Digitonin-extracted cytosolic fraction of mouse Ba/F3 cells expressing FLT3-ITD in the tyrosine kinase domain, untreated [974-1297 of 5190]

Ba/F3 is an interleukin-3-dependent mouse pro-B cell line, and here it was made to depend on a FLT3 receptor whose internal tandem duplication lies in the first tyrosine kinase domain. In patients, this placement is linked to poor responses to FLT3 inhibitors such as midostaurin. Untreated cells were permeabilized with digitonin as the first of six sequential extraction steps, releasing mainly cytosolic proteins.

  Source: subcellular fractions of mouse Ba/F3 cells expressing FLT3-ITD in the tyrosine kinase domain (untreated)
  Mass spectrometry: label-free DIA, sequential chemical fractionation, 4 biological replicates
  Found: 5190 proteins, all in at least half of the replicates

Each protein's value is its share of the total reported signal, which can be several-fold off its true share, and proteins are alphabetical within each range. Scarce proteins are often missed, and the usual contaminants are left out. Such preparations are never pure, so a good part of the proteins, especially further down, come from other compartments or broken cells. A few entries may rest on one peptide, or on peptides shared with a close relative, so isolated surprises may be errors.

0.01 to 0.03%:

| gene name | description | usual location |
| --- | --- | --- |
| Acads | Short-chain specific acyl-CoA dehydrogenase, mitochondrial | mitochondrion |
| Actl6a | Actin-like protein 6A | nucleus |
| Ada | Adenosine deaminase | cell membrane and cell junction |
| Ampd2 | AMP deaminase 2 |  |
| Ap2s1 | AP-2 complex subunit sigma | cell membrane and membrane |
| Arfip1 | Arfaptin-1 | Golgi |
| Arl1 | ADP-ribosylation factor-like protein 1 | Golgi and membrane |
| Armc1 | Armadillo repeat-containing protein 1 | cytoplasm and mitochondrion |
| Arsb | Arylsulfatase B | lysosome and cell surface |
| Asah1 | Acid ceramidase | lysosome and secreted |
| Asrgl1 | Isoaspartyl peptidase/L-asparaginase | cytoplasm |
| Atg3 | Ubiquitin-like-conjugating enzyme ATG3 | cytoplasm |
| Bax | Apoptosis regulator BAX | mitochondrion and cytoplasm |
| Bcas2 | Pre-mRNA-splicing factor SPF27 | nucleus and nucleolus |
| Bles03 | UPF0696 protein C11orf68 homolog |  |
| Bop1 | Ribosome biogenesis protein BOP1 | nucleus and nucleolus |
| Brk1 | Protein BRICK1 | cytoplasm and cytoskeleton |
| Brms1 | Breast cancer metastasis-suppressor 1 homolog | nucleus and cytoplasm |
| Brwd1 | Bromodomain and WD repeat-containing protein 1 | cytoplasm and nucleus |
| Btk | Tyrosine-protein kinase BTK | cytoplasm and cell membrane |
| Bub3 | Mitotic checkpoint protein BUB3 | nucleus and chromosome |
| Cab39 | Calcium-binding protein 39 | cytoplasm |
| Cab39l | Calcium-binding protein 39-like |  |
| Carm1 | Histone-arginine methyltransferase CARM1 | nucleus and cytoplasm |
| Cars |  |  |
| Ccdc134 | Coiled-coil domain-containing protein 134 | endoplasmic reticulum and secreted |
| Ccdc22 | Coiled-coil domain-containing protein 22 | endosome and cytoplasm |
| Celf2 | CUGBP Elav-like family member 2 | nucleus and cytoplasm |
| Cep131 | Centrosomal protein of 131 kDa | cytoplasm and cytoskeleton |
| Ces2g |  |  |
| Cluh | Clustered mitochondria protein homolog | cytoplasm and cytoplasmic granule |
| Cnpy2 | Protein canopy homolog 2 | endoplasmic reticulum |
| Commd2 | COMM domain-containing protein 2 | cytoplasm |
| Commd3 | COMM domain-containing protein 3 | cytoplasm and nucleus |
| Copb2 | Coatomer subunit beta' | cytoplasm and cytosol |
| Copg1 | Coatomer subunit gamma-1 | cytoplasm and cytosol |
| Cops6 | COP9 signalosome complex subunit 6 | cytoplasm and nucleus |
| Coro7 | Coronin-7 | Golgi and cytoplasmic vesicle |
| Cpsf2 | Cleavage and polyadenylation specificity factor subunit 2 | nucleus |
| Cryz | Quinone oxidoreductase | cytoplasm |
| Csnk2a2 | Casein kinase II subunit alpha' | nucleus and cytoplasm |
| Csrp1 | Cysteine and glycine-rich protein 1 | nucleus |
| Cul1 | Cullin-1 |  |
| Cuta | Protein CutA |  |
| Dctn1 | Dynactin subunit 1 | cytoplasm and cytoskeleton |
| Ddx17 | Probable ATP-dependent RNA helicase DDX17 | nucleus and nucleolus |
| Dhx9 | ATP-dependent RNA helicase A | nucleus and nucleoplasm |
| Dis3 | Exosome complex exonuclease RRP44 | cytoplasm and nucleus |
| Dnajc2 | DnaJ homolog subfamily C member 2 | nucleus and cytoplasm |
| Dnm2 | Dynamin-2 | cytoplasm and cytoskeleton |
| Dock10 | Dedicator of cytokinesis protein 10 | nucleus and cytoplasm |
| Dock8 | Dedicator of cytokinesis protein 8 | cytoplasm and cell membrane |
| Dok2 | Docking protein 2 |  |
| Dr1 | Protein Dr1 | nucleus |
| Dtymk | Thymidylate kinase |  |
| Dync1li1 | Cytoplasmic dynein 1 light intermediate chain 1 | cytoplasm and chromosome |
| Edc4 | Enhancer of mRNA-decapping protein 4 | cytoplasm and p-body |
| Edf1 | Endothelial differentiation-related factor 1 | cytoplasm and nucleus |
| Eftud2 | 116 kDa U5 small nuclear ribonucleoprotein component | nucleus |
| Ehd1 | EH domain-containing protein 1 | recycling endosome membrane and early endosome membrane |
| Ehd4 | EH domain-containing protein 4 | early endosome membrane and recycling endosome membrane |
| Eif2a | Eukaryotic translation initiation factor 2A |  |
| Eif2b3 |  |  |
| Eif5 | Eukaryotic translation initiation factor 5 | cytoplasm |
| Enoph1 | Enolase-phosphatase E1 | cytoplasm and nucleus |
| Erh | Enhancer of rudimentary homolog | nucleus |
| Exosc10 | Exosome complex component 10 | cytoplasm and nucleus |
| Exosc2 | Exosome complex component RRP4 | cytoplasm and nucleus |
| Exosc7 | Exosome complex exonuclease RRP42 | nucleus and nucleolus |
| Fam114a2 | Protein FAM114A2 |  |
| Fam136a | Protein FAM136A |  |
| Fam50a | Protein FAM50A | nucleus |
| Fubp3 |  |  |
| Gbf1 | Golgi-specific brefeldin A-resistance guanine nucleotide exchange factor 1 | Golgi and endoplasmic reticulum |
| Gfpt1 | Glutamine--fructose-6-phosphate aminotransferase [isomerizing] 1 |  |
| Gopc | Golgi-associated PDZ and coiled-coil motif-containing protein | cytoplasm and Golgi |
| Gpd1l | Glycerol-3-phosphate dehydrogenase 1-like protein | cytoplasm |
| Gpsm3 | G-protein-signaling modulator 3 | cytoplasm |
| Gpx1 | Glutathione peroxidase 1 | cytoplasm and mitochondrion |
| Grk2 | Beta-adrenergic receptor kinase 1 | cytoplasm and cell membrane |
| Gstt3 | Glutathione S-transferase theta-3 | cytoplasm |
| Guk1 | Guanylate kinase | photoreceptor inner segment and cytoplasm |
| Hdhd2 | Haloacid dehalogenase-like hydrolase domain-containing protein 2 |  |
| Heatr3 | HEAT repeat-containing protein 3 |  |
| Hexb | Beta-hexosaminidase subunit beta | lysosome and cytoplasmic vesicle |
| Hgh1 | Protein HGH1 homolog |  |
| Hmbs | Porphobilinogen deaminase | cytoplasm and cytosol |
| Hspbp1 | Hsp70-binding protein 1 |  |
| Igbp1 | Immunoglobulin-binding protein 1 | cytoplasm |
| Ipo11 | Importin-11 | cytoplasm and nucleus |
| Irak3 | Interleukin-1 receptor-associated kinase 3 | cytoplasm and nucleus |
| Kdm1a | Lysine-specific histone demethylase 1A | nucleus and chromosome |
| Kif11 | Kinesin-like protein KIF11 | cytoplasm and cytoskeleton |
| Lman2 | Vesicular integral-membrane protein VIP36 | Golgi |
| Lpxn | Leupaxin | cytoplasm and cell junction |
| Lrrc47 | Leucine-rich repeat-containing protein 47 |  |
| Lsm1 | U6 snRNA-associated Sm-like protein LSm1 | cytoplasm and p-body |
| Lsm12 | Protein LSM12 | cytoplasm |
| Lsm7 | U6 snRNA-associated Sm-like protein LSm7 | nucleus |
| Lypla1 | Acyl-protein thioesterase 1 | cytoplasm and cell membrane |
| Man2b2 | Epididymis-specific alpha-mannosidase | secreted |
| Map2k4 | Dual specificity mitogen-activated protein kinase kinase 4 | cytoplasm and nucleus |
| Mapkapk2 | MAP kinase-activated protein kinase 2 | cytoplasm and nucleus |
| Mepce | 7SK snRNA methylphosphate capping enzyme | nucleus |
| Msi2 | RNA-binding protein Musashi homolog 2 | cytoplasm |
| Mtrex | Exosome RNA helicase MTR4 | nucleus and nucleoplasm |
| Myh14 | Myosin-14 |  |
| Naa10 | N-alpha-acetyltransferase 10 | cytoplasm and nucleus |
| Naxe | NAD(P)H-hydrate epimerase | mitochondrion and secreted |
| Nbeal2 | Neurobeachin-like protein 2 | endoplasmic reticulum |
| Ncapg |  |  |
| Ncbp1 | Nuclear cap-binding protein subunit 1 | nucleus and cytoplasm |
| Ncf2 | Neutrophil cytosol factor 2 | cytoplasm |
| Nelfa | Negative elongation factor A | nucleus |
| Nit2 | Omega-amidase NIT2 | cytoplasm |
| Nle1 | Notchless protein homolog 1 | nucleus and nucleolus |
| Nolc1 | Nucleolar and coiled-body phosphoprotein 1 | nucleus and nucleolus |
| Nploc4 | Nuclear protein localization protein 4 homolog | cytoplasm and cytosol |
| Nsdhl | Sterol-4-alpha-carboxylate 3-dehydrogenase, decarboxylating | endoplasmic reticulum and lipid droplet |
| Ntpcr | Cancer-related nucleoside-triphosphatase homolog |  |
| Nub1 | NEDD8 ultimate buster 1 | nucleus |
| Nubp1 | Cytosolic Fe-S cluster assembly factor NUBP1 | cytoplasm and nucleus |
| Nubp2 | Cytosolic Fe-S cluster assembly factor NUBP2 | nucleus and cytoplasm |
| Nup93 | Nuclear pore complex protein Nup93 | nucleus and nuclear pore complex |
| Oga | Protein O-GlcNAcase | cytoplasm and nucleus |
| Ogt | UDP-N-acetylglucosamine--peptide N-acetylglucosaminyltransferase 110 kDa subunit | cytoplasm and nucleus |
| Osbp | Oxysterol-binding protein 1 | cytoplasm and cytosol |
| Oxsr1 | Serine/threonine-protein kinase OSR1 | cytoplasm |
| Pacs1 | Phosphofurin acidic cluster sorting protein 1 | Golgi |
| Pbk | Lymphokine-activated killer T-cell-originated protein kinase |  |
| Pde6d | Retinal rod rhodopsin-sensitive cGMP 3',5'-cyclic phosphodiesterase subunit delta | cytoplasm and cytosol |
| Pes1 | Pescadillo homolog | nucleus and nucleolus |
| Pfkm | ATP-dependent 6-phosphofructokinase, muscle type | cytoplasm and cell projection |
| Plaa | Phospholipase A-2-activating protein | nucleus and cytoplasm |
| Plekha2 | Pleckstrin homology domain-containing family A member 2 | cytoplasm and cell membrane |
| Plin3 | Perilipin-3 | lipid droplet and endosome membrane |
| Plk1 | Serine/threonine-protein kinase PLK1 | nucleus and chromosome |
| Pola2 | DNA polymerase alpha subunit B | nucleus |
| Polr2b | DNA-directed RNA polymerase II subunit RPB2 | nucleus |
| Polr2e | DNA-directed RNA polymerases I, II, and III subunit RPABC1 | nucleus and nucleolus |
| Pomp | Proteasome maturation protein | cytoplasm and cytosol |
| Ppa2 | Inorganic pyrophosphatase 2, mitochondrial | mitochondrion |
| Ppie | Peptidyl-prolyl cis-trans isomerase E | nucleus |
| Ppih | Peptidyl-prolyl cis-trans isomerase H | nucleus and cytoplasm |
| Ppp2r5d |  |  |
| Prkar1a | cAMP-dependent protein kinase type I-alpha regulatory subunit | cell membrane |
| Prkcd | Protein kinase C delta type | cytoplasm and perinuclear region |
| Prpf8 | Pre-mRNA-processing-splicing factor 8 | nucleus |
| Prps2 | Ribose-phosphate pyrophosphokinase 2 |  |
| Prrc2c | Protein PRRC2C | cytoplasm and stress granule |
| Psmg4 | Proteasome assembly chaperone 4 |  |
| Ptbp3 | Polypyrimidine tract-binding protein 3 |  |
| Ptpn7 | Tyrosine-protein phosphatase non-receptor type 7 | cytoplasm and cytoskeleton |
| Pura | Transcriptional activator protein Pur-alpha | nucleus |
| Pus7 | Pseudouridylate synthase 7 homolog | nucleus |
| Rab10 | Ras-related protein Rab-10 | cytoplasmic vesicle membrane and Golgi |
| Rab14 | Ras-related protein Rab-14 | recycling endosome and early endosome membrane |
| Rab21 | Ras-related protein Rab-21 | endoplasmic reticulum and Golgi |
| Rab7a | Ras-related protein Rab-7a | cytoplasmic vesicle and phagosome membrane |
| Ranbp2 | E3 SUMO-protein ligase RanBP2 | nucleus and nuclear pore complex |
| Ranbp3 | Ran-binding protein 3 | cytoplasm and nucleus |
| Rap1b | Ras-related protein Rap-1b | cell membrane and cytoplasm |
| Rbbp4 | Histone-binding protein RBBP4 | nucleus and chromosome |
| Rfc5 | Replication factor C subunit 5 | nucleus |
| Rnaseh2b | Ribonuclease H2 subunit B | nucleus |
| Rnf126 | E3 ubiquitin-protein ligase RNF126 | cytoplasm and nucleus |
| Rps6ka3 | Ribosomal protein S6 kinase alpha-3 | nucleus and cytoplasm |
| Rps6kb1 | Ribosomal protein S6 kinase beta-1 | cytoplasm and synapse |
| Rwdd1 | RWD domain-containing protein 1 |  |
| Seh1l | Nucleoporin SEH1 | chromosome and centromere |
| Sep-07 |  |  |
| Slc25a31 | ADP/ATP translocase 4 | mitochondrion and membrane |
| Slc3a2 | Amino acid transporter heavy chain SLC3A2 | apical cell membrane and cell membrane |
| Smap1 | Stromal membrane-associated protein 1 | cell membrane |
| Smc4 | Structural maintenance of chromosomes protein 4 | nucleus and cytoplasm |
| Snf8 | Vacuolar-sorting protein SNF8 | cytoplasm and endosome membrane |
| Snrnp200 | U5 small nuclear ribonucleoprotein 200 kDa helicase | nucleus |
| Snrpa1 | U2 small nuclear ribonucleoprotein A' | nucleus |
| Snw1 | SNW domain-containing protein 1 | nucleus |
| Snx5 | Sorting nexin-5 | endosome and early endosome |
| Sord | Sorbitol dehydrogenase | mitochondrion and cell projection |
| Srp14 | Signal recognition particle 14 kDa protein | cytoplasm |
| Srp9 | Signal recognition particle 9 kDa protein | cytoplasm |
| Srrm2 | Serine/arginine repetitive matrix protein 2 | nucleus |
| Srsf6 | Serine/arginine-rich splicing factor 6 | nucleus |
| Stat3 | Signal transducer and activator of transcription 3 | cytoplasm and nucleus |
| Svil | Supervillin | cell membrane and cytoplasm |
| Tbcd | Tubulin-specific chaperone D | cell junction and tight junction |
| Tes | Testin | cytoplasm and cell junction |
| Tfg |  |  |
| Tmed5 | Transmembrane emp24 domain-containing protein 5 | endoplasmic reticulum and Golgi |
| Tmod3 | Tropomodulin-3 | cytoplasm and cytoskeleton |
| Trnt1 | CCA tRNA nucleotidyltransferase 1, mitochondrial | mitochondrion and cytoplasm |
| Tsr1 | Pre-rRNA-processing protein TSR1 homolog | nucleus and nucleolus |
| Ttc9c | Tetratricopeptide repeat protein 9C |  |
| Twf1 | Twinfilin-1 | cytoplasm and cytoskeleton |
| Txndc17 | Thioredoxin domain-containing protein 17 | cytoplasm |
| Txndc5 | Thioredoxin domain-containing protein 5 | endoplasmic reticulum |
| Txnrd1 | Thioredoxin reductase 1, cytoplasmic | cytoplasm |
| Uap1l1 | UDP-N-acetylhexosamine pyrophosphorylase-like protein 1 |  |
| Ube2d3 | Ubiquitin-conjugating enzyme E2 D3 | cell membrane and endosome membrane |
| Ube2e1 | Ubiquitin-conjugating enzyme E2 E1 | nucleus |
| Ube2s | Ubiquitin-conjugating enzyme E2 S |  |
| Ube4b | Ubiquitin conjugation factor E4 B | cytoplasm and nucleus |
| Ubr4 | E3 ubiquitin-protein ligase UBR4 | cytoplasm and cytoskeleton |
| Ubxn7 | UBX domain-containing protein 7 | nucleus |
| Ufd1 | Ubiquitin recognition factor in ER-associated degradation protein 1 | nucleus and cytoplasm |
| Uggt1 | UDP-glucose:glycoprotein glucosyltransferase 1 | endoplasmic reticulum |
| Uros | Uroporphyrinogen-III synthase | cytoplasm and cytosol |
| Uso1 | General vesicular transport factor p115 | cytoplasm and cytosol |
| Usp10 | Ubiquitin carboxyl-terminal hydrolase 10 | cytoplasm and nucleus |
| Usp39 | Ubiquitin carboxyl-terminal hydrolase 39 | nucleus |
| Vbp1 | Prefoldin subunit 3 | cytoplasm and nucleus |
| Vwa5a | von Willebrand factor A domain-containing protein 5A |  |
| Was | Actin nucleation-promoting factor WAS | cytoplasm and cytoskeleton |
| Wdr55 | WD repeat-containing protein 55 | nucleus and nucleolus |
| Zpr1 | Zinc finger protein ZPR1 | nucleus and cytoplasm |

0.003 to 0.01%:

| gene name | protein | usual location |
| --- | --- | --- |
| 2010005H15Rik |  |  |
| Agl |  |  |
| Akr1c13 | Aldo-keto reductase family 1 member C13 |  |
| Aldh16a1 | Aldehyde dehydrogenase family 16 member A1 |  |
| Ap1b1 | AP-1 complex subunit beta-1 | cytoplasmic vesicle and clathrin-coated vesicle membrane |
| Ap1m1 | AP-1 complex subunit mu-1 | Golgi and cytoplasmic vesicle |
| Apbb1ip | Amyloid beta A4 precursor protein-binding family B member 1-interacting protein | cell membrane and cell projection |
| Arf6 | ADP-ribosylation factor 6 | cytoplasm and cytosol |
| Arih1 | E3 ubiquitin-protein ligase ARIH1 | cytoplasm and nucleus |
| Atp1a1 | Sodium/potassium-transporting ATPase subunit alpha-1 | cell membrane and basolateral cell membrane |
| Bin2 | Bridging integrator 2 | cytoplasm and cell projection |
| Bpnt1 | 3'(2'),5'-bisphosphate nucleotidase 1 |  |
| Btaf1 |  |  |
| Carhsp1 | Calcium-regulated heat stable protein 1 | cytoplasm and p-body |
| Ccdc58 |  |  |
| Clip2 | CAP-Gly domain-containing linker protein 2 | cytoplasm and cytoskeleton |
| Cnn2 | Calponin-2 |  |
| Cnot1 | CCR4-NOT transcription complex subunit 1 | cytoplasm and p-body |
| Cops5 | COP9 signalosome complex subunit 5 | cytoplasm and cytosol |
| Cpsf3 | Cleavage and polyadenylation specificity factor subunit 3 | nucleus |
| Cul2 | Cullin-2 | nucleus |
| Dohh | Deoxyhypusine hydroxylase |  |
| Drg1 | Developmentally-regulated GTP-binding protein 1 | nucleus and cytoplasm |
| Efl1 | Elongation factor-like GTPase 1 |  |
| Elac2 | Zinc phosphodiesterase ELAC protein 2 | mitochondrion and nucleus |
| Elmo1 | Engulfment and cell motility protein 1 | cytoplasm and cell membrane |
| Elp2 | Elongator complex protein 2 | cytoplasm and nucleus |
| Eny2 | Transcription and mRNA export factor ENY2 | nucleus and nucleoplasm |
| Epx | Eosinophil peroxidase | cytoplasmic granule |
| Eri1 | 3'-5' exoribonuclease 1 | cytoplasm and nucleus |
| FAM120A | Constitutive coactivator of PPAR-gamma-like protein 1 | cytoplasm and cell membrane |
| Fxr1 | RNA-binding protein FXR1 | cytoplasm and cytoplasmic ribonucleoprotein granule |
| Gclc | Glutamate--cysteine ligase catalytic subunit |  |
| Gda | Guanine deaminase |  |
| Gnb1 | Guanine nucleotide-binding protein G(I)/G(S)/G(T) subunit beta-1 |  |
| Gnl1 | Guanine nucleotide-binding protein-like 1 |  |
| Gtf2f1 | General transcription factor IIF subunit 1 | nucleus |
| Hcfc1 | Host cell factor 1 | nucleus and cytoplasm |
| Hmox1 | Heme oxygenase 1 | endoplasmic reticulum |
| Hnrnpr |  |  |
| Jpt1 | Jupiter microtubule associated homolog 1 | nucleus and cytoplasm |
| Lims1 | LIM and senescent cell antigen-like-containing domain protein 1 | cell junction and focal adhesion |
| Lyplal1 | Lysophospholipase-like protein 1 | cytoplasm and cytosol |
| Mad2l1 | Mitotic spindle assembly checkpoint protein MAD2A | nucleus and chromosome |
| Map1s | Microtubule-associated protein 1S | nucleus and cytoplasm |
| Matr3 | Matrin-3 | nucleus |
| Mcmbp | Mini-chromosome maintenance complex-binding protein | nucleus |
| Mettl1 | tRNA (guanine-N(7)-)-methyltransferase | nucleus |
| Mvp | Major vault protein | cytoplasm and nucleus |
| Naa20 | N-alpha-acetyltransferase 20 | cytoplasm and nucleus |
| Ncf4 | Neutrophil cytosol factor 4 | cytoplasm and cytosol |
| Nfkb2 | Nuclear factor NF-kappa-B p100 subunit | nucleus and cytoplasm |
| Nob1 | RNA-binding protein NOB1 | nucleus |
| Nop58 | Nucleolar protein 58 | nucleus and nucleolus |
| Npc2 | NPC intracellular cholesterol transporter 2 | secreted and endoplasmic reticulum |
| Nqo2 | Ribosyldihydronicotinamide dehydrogenase [quinone] | cytoplasm |
| Nudcd1 | NudC domain-containing protein 1 | cytoplasm and nucleus |
| Nudt2 | Bis(5'-nucleosyl)-tetraphosphatase [asymmetrical] |  |
| Nup88 | Nuclear pore complex protein Nup88 | nucleus and nuclear pore complex |
| Pacsin2 | Protein kinase C and casein kinase substrate in neurons protein 2 | cytoplasm and cytoskeleton |
| Pcnp | PEST proteolytic signal-containing nuclear protein | nucleus |
| Pef1 | Peflin | cytoplasm and endoplasmic reticulum |
| Pepd | Xaa-Pro dipeptidase |  |
| Pmm2 | Phosphomannomutase 2 | cytoplasm |
| Polr2m | DNA-directed RNA polymerase II subunit GRINL1A | nucleus |
| Ppp1r12c | Protein phosphatase 1 regulatory subunit 12C | cytoplasm and cytoskeleton |
| Ppp2r1b | Serine/threonine-protein phosphatase 2A 65 kDa regulatory subunit A beta isoform |  |
| Ppt1 | Palmitoyl-protein thioesterase 1 | lysosome and secreted |
| Prim1 | DNA primase small subunit |  |
| Prpf4 | U4/U6 small nuclear ribonucleoprotein Prp4 | nucleus |
| Prrc2a | Protein PRRC2A | cytoplasm and nucleus |
| Psmg1 | Proteasome assembly chaperone 1 | cytoplasm and endoplasmic reticulum |
| Rab35 | Ras-related protein Rab-35 | cell membrane and membrane |
| Rab6a | Ras-related protein Rab-6A | Golgi and cytoplasmic vesicle |
| Rabif | Guanine nucleotide exchange factor MSS4 |  |
| Rbm8a | RNA-binding protein 8A | nucleus and cytoplasm |
| Rfc2 | Replication factor C subunit 2 | nucleus |
| Rnmt | mRNA cap guanine-N(7) methyltransferase | nucleus |
| Rpe | Ribulose-phosphate 3-epimerase |  |
| Rrm2 | Ribonucleoside-diphosphate reductase subunit M2 | cytoplasm and nucleus |
| S100a8 | Protein S100-A8 | secreted and cytoplasm |
| Sart3 | Spliceosome associated factor 3, U4/U6 recycling protein | nucleus and nucleoplasm |
| Sdcbp | Syntenin-1 | cell junction and focal adhesion |
| Sec23ip | SEC23-interacting protein | cytoplasmic vesicle and copii-coated vesicle membrane |
| Snu13 | NHP2-like protein 1 | nucleus and nucleolus |
| Snx1 | Sorting nexin-1 | endosome membrane and Golgi |
| Snx6 | Sorting nexin-6 | early endosome membrane and cytoplasmic vesicle |
| Ssu72 | RNA polymerase II subunit A C-terminal domain phosphatase SSU72 | nucleus and cytoplasm |
| Sympk | Symplekin | cytoplasm and cytoskeleton |
| Tbc1d15 | TBC1 domain family member 15 | cytoplasm |
| Thrap3 | Thyroid hormone receptor-associated protein 3 | nucleus and nucleoplasm |
| Tial1 | Nucleolysin TIAR | nucleus and cytoplasm |
| Tjp2 | Tight junction protein 2 | cell junction and adherens junction |
| Tma7 | Translation machinery-associated protein 7 |  |
| Tnpo2 | Transportin-2 | cytoplasm and nucleus |
| Trappc8 |  |  |
| Trip13 | Pachytene checkpoint protein 2 homolog |  |
| Tsr2 | Pre-rRNA-processing protein TSR2 homolog |  |
| Tubal3 | Tubulin alpha chain-like 3 | cytoplasm and cytoskeleton |
| Ube2a | Ubiquitin-conjugating enzyme E2 A | late endosome and lysosome |
| Vamp8 | Vesicle-associated membrane protein 8 | lysosome and late endosome membrane |
| Vapa | Vesicle-associated membrane protein-associated protein A | endoplasmic reticulum and cell membrane |
| Vps52 | Vacuolar protein sorting-associated protein 52 homolog | Golgi and endosome membrane |
| Wdr12 | Ribosome biogenesis protein WDR12 | nucleus and nucleolus |
| Wdr73 | Integrator complex assembly factor WDR73 | cytoplasm and cytoskeleton |
| Ykt6 | Synaptobrevin homolog YKT6 | cytoplasm and cytosol |
| Zcchc8 | Zinc finger CCHC domain-containing protein 8 | nucleus and nucleoplasm |